Title: Proteins of dissected salivary glands from adult female southern green stink bugs (Nezara viridula) (rows 1–218 of 1313)

Salivary glands were dissected from mature females of the southern green stink bug, a plant-feeding bug that pierces host tissues and injects saliva as it feeds. The glands were crushed and sonicated, and the soluble proteins were digested with trypsin and identified by mass spectrometry. Stink bug saliva carries enzymes thought to pre-digest plant material and to shape how the host plant responds. Because whole glands were used, the list covers the gland cells themselves as well as the proteins they secrete.

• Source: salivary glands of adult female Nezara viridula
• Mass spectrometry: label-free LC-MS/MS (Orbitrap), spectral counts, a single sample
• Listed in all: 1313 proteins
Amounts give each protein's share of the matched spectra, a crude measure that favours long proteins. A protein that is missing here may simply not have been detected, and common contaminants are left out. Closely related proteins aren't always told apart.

rank	gene name	description	amount (ppm)
1	NEZAVI_LOCUS14427	Elongation factor 1-alpha	9600
2	NEZAVI_LOCUS9495	Protein disulfide-isomerase	7500
3	NEZAVI_LOCUS15768	Neuropeptide	7500
4	NEZAVI_LOCUS11039	Uncharacterized protein	6800
5	NEZAVI_LOCUS11186	Spectrin alpha chain	6600
6	NEZAVI_LOCUS501	Tubulin beta chain	5900
7	NEZAVI_LOCUS5212	K Homology domain-containing protein	5900
8	NEZAVI_LOCUS11032	Endoplasmic reticulum chaperone BIP	5400
9	NEZAVI_LOCUS4860	Clathrin heavy chain	5100
10	NEZAVI_LOCUS5186	Staphylococcal nuclease domain-containing protein 1	4900
11	NEZAVI_LOCUS15863	Neuropeptide	4800
12	NEZAVI_LOCUS1496	Spectrin beta chain	4400
13	NEZAVI_LOCUS2652	Apolipophorin	4200
14	NEZAVI_LOCUS9245	Myosin heavy chain	4100
15	NEZAVI_LOCUS8503	ATP synthase subunit beta	3900
16	NEZAVI_LOCUS6972	Uncharacterized protein	3900
17	NEZAVI_LOCUS9088	Heat shock 70 kDa protein cognate 4	3900
18	NEZAVI_LOCUS10328	Heat shock protein 83	3800
19	NEZAVI_LOCUS3624	vesicle-fusing ATPase	3600
20	NEZAVI_LOCUS11507	alpha-glucosidase	3600
21	NEZAVI_LOCUS3009	Hypoxia up-regulated protein 1	3600
22	NEZAVI_LOCUS5247	Basement membrane-specific heparan sulfate proteoglycan core protein	3600
23	NEZAVI_LOCUS10149	H(+)-transporting two-sector ATPase	3600
24	NEZAVI_LOCUS4462	transketolase	3500
25	NEZAVI_LOCUS11495	Elongation factor 1-gamma	3500
26	NEZAVI_LOCUS2516	Actin	3500
27	NEZAVI_LOCUS622	Carbonic anhydrase	3400
28	NEZAVI_LOCUS4969	Tubulin alpha chain	3400
29	NEZAVI_LOCUS10082	Peptidase S1 domain-containing protein	3300
30	NEZAVI_LOCUS5334	Heat shock protein 83	3300
31	NEZAVI_LOCUS3256	Prolyl-tRNA synthetase	3200
32	NEZAVI_LOCUS7688	Aminopeptidase	3100
33	NEZAVI_LOCUS9670	Small ribosomal subunit protein RACK1	3100
34	NEZAVI_LOCUS10648	serine--tRNA ligase	3000
35	NEZAVI_LOCUS11281	TOG domain-containing protein	3000
36	NEZAVI_LOCUS934	Large ribosomal subunit protein uL4 C-terminal domain-containing protein	3000
37	NEZAVI_LOCUS3566	ATP synthase subunit alpha	3000
38	NEZAVI_LOCUS2120	60S ribosomal protein L3	2800
39	NEZAVI_LOCUS3146	Coatomer subunit alpha	2800
40	NEZAVI_LOCUS12840	Uncharacterized protein	2800
41	NEZAVI_LOCUS13283	Vacuolar proton pump subunit B	2800
42	NEZAVI_LOCUS14530	Eukaryotic translation initiation factor 3 subunit C	2800
43	NEZAVI_LOCUS14981	limulus clotting factor C	2800
44	NEZAVI_LOCUS2277	Dynein heavy chain, cytoplasmic	2800
45	NEZAVI_LOCUS9930	arginine kinase	2700
46	NEZAVI_LOCUS6971	Uncharacterized protein	2700
47	NEZAVI_LOCUS5503	ADP/ATP translocase	2600
48	NEZAVI_LOCUS2885	alpha-amylase	2600
49	NEZAVI_LOCUS14044	Polyadenylate-binding protein	2600
50	NEZAVI_LOCUS3568	Protein disulfide-isomerase	2600
51	NEZAVI_LOCUS12718	Eukaryotic translation initiation factor 3 subunit A	2600
52	NEZAVI_LOCUS9410	ATP-citrate synthase	2600
53	NEZAVI_LOCUS10697	Large ribosomal subunit protein uL18	2500
54	NEZAVI_LOCUS10805	Moesin/ezrin/radixin homolog 1	2500
55	NEZAVI_LOCUS494	Alanine--tRNA ligase	2500
56	NEZAVI_LOCUS7081	Histone H4	2500
57	NEZAVI_LOCUS2952	Ubiquitin-ribosomal protein eS31 fusion protein	2500
58	NEZAVI_LOCUS11112	Peptidase M14 domain-containing protein	2400
59	NEZAVI_LOCUS4029	40S ribosomal protein S3	2400
60	NEZAVI_LOCUS15020	Vitellogenin domain-containing protein	2400
61	NEZAVI_LOCUS12869	1-Cys peroxiredoxin	2400
62	NEZAVI_LOCUS3191	Protein transport protein SEC23	2400
63	NEZAVI_LOCUS14679	SUEL-type lectin domain-containing protein	2400
64	NEZAVI_LOCUS5994	Uncharacterized protein	2400
65	NEZAVI_LOCUS13848	glutamate dehydrogenase	2300
66	NEZAVI_LOCUS188	2-oxoglutarate dehydrogenase complex component E1	2300
67	NEZAVI_LOCUS680	GH26 domain-containing protein	2300
68	NEZAVI_LOCUS6918	Small ribosomal subunit protein eS1	2200
69	NEZAVI_LOCUS11717	AP complex subunit beta	2200
70	NEZAVI_LOCUS9684	Tripeptidyl-peptidase 2	2200
71	NEZAVI_LOCUS12781	Dolichyl-diphosphooligosaccharide--protein glycosyltransferase subunit 2	2200
72	NEZAVI_LOCUS5128	IGF-II mRNA-binding protein	2200
73	NEZAVI_LOCUS12975	Large ribosomal subunit protein eL6	2200
74	NEZAVI_LOCUS12748	Coatomer subunit gamma	2200
75	NEZAVI_LOCUS12259	TOG domain-containing protein	2100
76	NEZAVI_LOCUS11863	Uncharacterized protein	2100
77	NEZAVI_LOCUS6048	Trifunctional enzyme subunit alpha, mitochondrial	2100
78	NEZAVI_LOCUS5957	Coatomer subunit beta'	2100
79	NEZAVI_LOCUS5343	Calreticulin	2100
80	NEZAVI_LOCUS3390	Coatomer subunit beta	2100
81	NEZAVI_LOCUS15003	RNA-binding protein lark	2100
82	NEZAVI_LOCUS14433	leucine--tRNA ligase	2100
83	NEZAVI_LOCUS10084	Peptidase S1 domain-containing protein	2100
84	NEZAVI_LOCUS3844	Malate dehydrogenase	2000
85	NEZAVI_LOCUS5220	Cytosol aminopeptidase domain-containing protein	2000
86	NEZAVI_LOCUS11862	Uncharacterized protein	2000
87	NEZAVI_LOCUS5483	Nucleoside diphosphate kinase	2000
88	NEZAVI_LOCUS14292	Voltage-dependent anion-selective channel	2000
89	NEZAVI_LOCUS14641	Asparagine--tRNA ligase, cytoplasmic	2000
90	NEZAVI_LOCUS5168	Aromatic amino acid beta-eliminating lyase/threonine aldolase domain-containing protein	2000
91	NEZAVI_LOCUS13872	Uncharacterized protein	2000
92	NEZAVI_LOCUS12574	Protein transport protein Sec24C	2000
93	NEZAVI_LOCUS15864	Neuropeptide	2000
94	NEZAVI_LOCUS13226	Calcium-transporting ATPase	2000
95	NEZAVI_LOCUS2904	Valine--tRNA ligase	1900
96	NEZAVI_LOCUS5219	Cytosol aminopeptidase domain-containing protein	1900
97	NEZAVI_LOCUS305	Small ribosomal subunit protein uS15	1900
98	NEZAVI_LOCUS1864	Importin N-terminal domain-containing protein	1900
99	NEZAVI_LOCUS6332	Eukaryotic initiation factor 4A	1900
100	NEZAVI_LOCUS12455	E1 ubiquitin-activating enzyme	1800
101	NEZAVI_LOCUS207	40S ribosomal protein S4	1800
102	NEZAVI_LOCUS7673	60S acidic ribosomal protein P0	1800
103	NEZAVI_LOCUS3782	Uncharacterized protein	1800
104	NEZAVI_LOCUS423	Tr-type G domain-containing protein	1800
105	NEZAVI_LOCUS1734	Cytoplasmic aconitate hydratase	1800
106	NEZAVI_LOCUS10826	Pyruvate kinase	1800
107	NEZAVI_LOCUS8330	Cytochrome b-c1 complex subunit 2, mitochondrial	1800
108	NEZAVI_LOCUS6072	Aconitate hydratase, mitochondrial	1800
109	NEZAVI_LOCUS9817	Rab GDP dissociation inhibitor	1800
110	NEZAVI_LOCUS13281	Acetyl-CoA hydrolase	1800
111	NEZAVI_LOCUS13767	Elongation factor 1-beta	1800
112	NEZAVI_LOCUS14726	Uncharacterized protein	1800
113	NEZAVI_LOCUS8454	RNA helicase	1800
114	NEZAVI_LOCUS2891	Laminin subunit alpha	1700
115	NEZAVI_LOCUS13741	Multifunctional fusion protein	1700
116	NEZAVI_LOCUS9727	glutamine--tRNA ligase	1700
117	NEZAVI_LOCUS12831	Enolase	1700
118	NEZAVI_LOCUS14082	Aldehyde dehydrogenase domain-containing protein	1700
119	NEZAVI_LOCUS8532	Large ribosomal subunit protein uL30	1700
120	NEZAVI_LOCUS724	60S ribosomal protein L7a	1700
121	NEZAVI_LOCUS12962	Microtubule-associated protein futsch	1700
122	NEZAVI_LOCUS13215	Nucleolar protein 56	1700
123	NEZAVI_LOCUS10695	Isoleucine--tRNA ligase, cytoplasmic	1700
124	NEZAVI_LOCUS2566	Uncharacterized protein	1600
125	NEZAVI_LOCUS11481	threonine--tRNA ligase	1600
126	NEZAVI_LOCUS1506	Peptidase S1 domain-containing protein	1600
127	NEZAVI_LOCUS9771	Protein lava lamp-like	1600
128	NEZAVI_LOCUS15166	Succinate dehydrogenase [ubiquinone] flavoprotein subunit, mitochondrial	1600
129	NEZAVI_LOCUS14826	Sorbitol dehydrogenase	1600
130	NEZAVI_LOCUS10920	Large ribosomal subunit protein uL13	1600
131	NEZAVI_LOCUS8065	acylaminoacyl-peptidase	1600
132	NEZAVI_LOCUS8455	UDP-glucose:glycoprotein glucosyltransferase	1600
133	NEZAVI_LOCUS3203	Phosphatidylinositol diacylglycerol-lyase	1600
134	NEZAVI_LOCUS9697	40S ribosomal protein S12	1600
135	NEZAVI_LOCUS15330	Large ribosomal subunit protein uL6	1600
136	NEZAVI_LOCUS10464	Neuropeptide	1600
137	NEZAVI_LOCUS6354	Coatomer subunit delta	1600
138	NEZAVI_LOCUS6027	Lysine--tRNA ligase	1600
139	NEZAVI_LOCUS11841	Bifunctional purine biosynthesis protein ATIC	1600
140	NEZAVI_LOCUS6375	Glucosidase II subunit alpha	1600
141	NEZAVI_LOCUS12966	Obg-like ATPase 1	1600
142	NEZAVI_LOCUS5945	Citrate synthase	1600
143	NEZAVI_LOCUS10842	T-complex protein 1 subunit theta	1600
144	NEZAVI_LOCUS12249	40S ribosomal protein S8	1500
145	NEZAVI_LOCUS13507	14-3-3 protein zeta	1500
146	NEZAVI_LOCUS2261	Nop domain-containing protein	1500
147	NEZAVI_LOCUS8730	Large ribosomal subunit protein uL16	1500
148	NEZAVI_LOCUS5742	Myosin motor domain-containing protein	1500
149	NEZAVI_LOCUS11436	acetyl-CoA C-acetyltransferase	1500
150	NEZAVI_LOCUS10206	Eukaryotic translation initiation factor 5	1500
151	NEZAVI_LOCUS5599	Heat shock protein 60	1500
152	NEZAVI_LOCUS2155	Small ribosomal subunit protein uS2	1500
153	NEZAVI_LOCUS6380	Translationally-controlled tumor protein homolog	1500
154	NEZAVI_LOCUS12516	Peptidase M24 domain-containing protein	1500
155	NEZAVI_LOCUS12199	Large ribosomal subunit protein uL2	1500
156	NEZAVI_LOCUS779	Importin N-terminal domain-containing protein	1500
157	NEZAVI_LOCUS6572	FK506-binding protein	1500
158	NEZAVI_LOCUS15008	Family 31 glucosidase KIAA1161	1500
159	NEZAVI_LOCUS14677	SUEL-type lectin domain-containing protein	1500
160	NEZAVI_LOCUS13418	Isocitrate dehydrogenase	1500
161	NEZAVI_LOCUS11291	RanBP2-type domain-containing protein	1400
162	NEZAVI_LOCUS12442	L-type lectin-like domain-containing protein	1400
163	NEZAVI_LOCUS3164	Uncharacterized protein	1400
164	NEZAVI_LOCUS1789	Small ribosomal subunit protein uS4	1400
165	NEZAVI_LOCUS5602	Asparagine synthetase [glutamine-hydrolyzing]	1400
166	NEZAVI_LOCUS4859	Lamin Dm0	1400
167	NEZAVI_LOCUS14339	Eukaryotic translation initiation factor 5A	1400
168	NEZAVI_LOCUS4599	K Homology domain-containing protein	1400
169	NEZAVI_LOCUS9430	Polypeptide N-acetylgalactosaminyltransferase	1400
170	NEZAVI_LOCUS2716	Mitochondrial-processing peptidase subunit beta	1400
171	NEZAVI_LOCUS7569	Class II aldolase/adducin N-terminal domain-containing protein	1400
172	NEZAVI_LOCUS5821	Glycine--tRNA ligase	1400
173	NEZAVI_LOCUS4460	14-3-3 domain-containing protein	1400
174	NEZAVI_LOCUS2997	Alpha-amylase	1400
175	NEZAVI_LOCUS8019	Heat shock 70 kDa protein cognate 5	1400
176	NEZAVI_LOCUS7982	Uncharacterized protein	1400
177	NEZAVI_LOCUS8420	Eukaryotic translation initiation factor 3 subunit L	1400
178	NEZAVI_LOCUS7373	Adenosylhomocysteinase	1400
179	NEZAVI_LOCUS14760	Cystatin domain-containing protein	1400
180	NEZAVI_LOCUS10906	thioredoxin-disulfide reductase (NADPH)	1400
181	NEZAVI_LOCUS3029	ATP-binding cassette sub-family E member 1	1400
182	NEZAVI_LOCUS565	Eukaryotic translation initiation factor 3 subunit D	1400
183	NEZAVI_LOCUS8992	Small ribosomal subunit protein uS5	1400
184	NEZAVI_LOCUS11543	Isocitrate dehydrogenase	1400
185	NEZAVI_LOCUS9602	Protein transport protein Sec31A	1400
186	NEZAVI_LOCUS9115	Uncharacterized protein	1300
187	NEZAVI_LOCUS13122	Uncharacterized protein	1300
188	NEZAVI_LOCUS13276	26S proteasome non-ATPase regulatory subunit 2	1300
189	NEZAVI_LOCUS170	protein-synthesizing GTPase	1300
190	NEZAVI_LOCUS3951	AAA+ ATPase domain-containing protein	1300
191	NEZAVI_LOCUS11358	Large ribosomal subunit protein uL1	1300
192	NEZAVI_LOCUS849	Uncharacterized protein	1300
193	NEZAVI_LOCUS1881	Small ribosomal subunit protein uS7 domain-containing protein	1300
194	NEZAVI_LOCUS14213	Fatty acid-binding protein, muscle	1300
195	NEZAVI_LOCUS5619	CSD domain-containing protein	1300
196	NEZAVI_LOCUS8492	acid phosphatase	1200
197	NEZAVI_LOCUS3535	60S ribosomal protein L13	1200
198	NEZAVI_LOCUS15962	Peptidase S1 domain-containing protein	1200
199	NEZAVI_LOCUS12258	40S ribosomal protein S15a	1200
200	NEZAVI_LOCUS7784	Fructose-bisphosphate aldolase	1200
201	NEZAVI_LOCUS14027	26S proteasome regulatory subunit 7	1200
202	NEZAVI_LOCUS2724	EF-hand domain-containing protein	1200
203	NEZAVI_LOCUS10543	SUEL-type lectin domain-containing protein	1200
204	NEZAVI_LOCUS4584	Laminin subunit beta-1	1200
205	NEZAVI_LOCUS4836	Ras-related protein Rab-1A	1200
206	NEZAVI_LOCUS10083	Peptidase S1 domain-containing protein	1200
207	NEZAVI_LOCUS1167	T-complex protein 1 subunit eta	1200
208	NEZAVI_LOCUS3008	Small ribosomal subunit protein uS9	1200
209	NEZAVI_LOCUS235	Uncharacterized protein	1200
210	NEZAVI_LOCUS12757	Nucleoplasmin core domain-containing protein	1200
211	NEZAVI_LOCUS12681	Upstream activation factor subunit spp27	1200
212	NEZAVI_LOCUS2722	Medium-chain specific acyl-CoA dehydrogenase, mitochondrial	1200
213	NEZAVI_LOCUS5392	ATP synthase subunit gamma	1200
214	NEZAVI_LOCUS4218	Na(+)/K(+)-exchanging ATPase	1200
215	NEZAVI_LOCUS9636	RRM domain-containing protein	1200
216	NEZAVI_LOCUS5887	Dihydrolipoyl dehydrogenase	1200
217	NEZAVI_LOCUS15233	Chloride intracellular channel	1100
218	NEZAVI_LOCUS1937	T-complex protein 1 subunit zeta	1100

The endoplasmic reticulum folding machinery ranks high, including protein disulfide-isomerase and the chaperone BiP, as expected for a tissue that exports large amounts of protein. Digestive enzymes likely bound for the saliva also appear, among them alpha-glucosidase, alpha-amylase, an aminopeptidase and a serine peptidase domain protein. Values are each protein's share of all spectra in the sample, not amounts. Ranking by spectral counts favours very large proteins such as spectrin, clathrin heavy chain and cytoplasmic dynein. Several names, including the two 'neuropeptide' entries, come from automated annotation of a transcript assembly.